purN (Phosphoribosylglycinamide formyltransferase) in Staphylococcus aureus

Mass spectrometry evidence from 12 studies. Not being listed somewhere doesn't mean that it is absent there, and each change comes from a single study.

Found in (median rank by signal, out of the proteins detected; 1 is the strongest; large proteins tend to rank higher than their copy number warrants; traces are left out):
- cultured cells; #500 of 1400 (8 studies, middle half 370 to 890)

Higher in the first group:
- A549 cell infection environment vs TSB medium — ciprofloxacin-resistant Staphylococcus aureus (strain NCTC 8325 background) — 10-fold (n=3)
- A549 cell infection environment vs TSB medium — ciprofloxacin-sensitive Staphylococcus aureus (strain NCTC 8325 background) — 4.2-fold (n=3)
- monensin-resistant mutant 1 vs susceptible parent strain — Staphylococcus aureus USA300 JE2 strains grown in Mueller-Hinton broth — 4.1-fold (n=2)
- monensin-resistant mutant 2 vs susceptible parent strain — Staphylococcus aureus USA300 JE2 strains grown in Mueller-Hinton broth — 2.4-fold (n=2)
- monensin-resistant mutant 3 vs susceptible parent strain — Staphylococcus aureus USA300 JE2 strains grown in Mueller-Hinton broth — 2.4-fold (n=2)
- monensin-resistant mutant 4 vs susceptible parent strain — Staphylococcus aureus USA300 JE2 strains grown in Mueller-Hinton broth — 2.5-fold (n=2)
- growth on bovine serum vs growth on BHI — Staphylococcus aureus JE2 (MRSA) cultures grown on agar — 160-fold (n=5)
- growth in milk vs growth on BHI — Staphylococcus aureus JE2 (MRSA) cultures grown on agar — 5.4-fold (n=5)

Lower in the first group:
- pooled human serum (2 h) vs RPMI 1640 medium (2 h) — Staphylococcus aureus strain BPH2760 cultured cells — 2.6-fold (n=6)
- pooled human serum (2 h) vs RPMI 1640 medium (2 h) — Staphylococcus aureus strain BPH2819 cultured cells — 4.5-fold (n=6)
- 3.13 µM I16 vs DMSO, exponential phase — Staphylococcus aureus NCTC 8325 cultures in exponential growth phase — 2.6-fold (n=3)
- 3.13 µM I16 vs DMSO, stationary phase — Staphylococcus aureus NCTC 8325 cultures in stationary growth phase — 2.6-fold (n=3)
- 500 µM 2,2-dipyridyl (6 h) vs untreated — Staphylococcus aureus USA300 LAC wild-type cells grown in TSB — 4-fold (n=3)
- 6 µM L15 (5 h) vs DMSO — Staphylococcus aureus USA300 Lac (JE2) cells — 2.2-fold (n=4)
- cefazolin (16 µg/mL) vs untreated — Staphylococcus aureus USA300 JE2 cultures in BHI broth — 1.8-fold (n=3)
- growth in milk vs growth on bovine serum — Staphylococcus aureus JE2 (MRSA) cultures grown on agar — 21-fold (n=5)